# KRT82 Keratin, type II cuticular Hb2, Homo sapiens [Q9NSB4]

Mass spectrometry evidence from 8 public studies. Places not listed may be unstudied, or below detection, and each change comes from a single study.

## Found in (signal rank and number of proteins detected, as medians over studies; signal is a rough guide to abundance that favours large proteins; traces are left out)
- hair shaft; rank 12 of 440 (3 studies, 11 to 14)
- hair; rank 18 of 340 (2 studies, 18 to 19)
- sweat; rank 210 of 900 (1 study)
- oral squamous cell carcinoma; rank 1700 of 4600 (1 study)
- melanoma; rank 3500 of 7300 (1 study)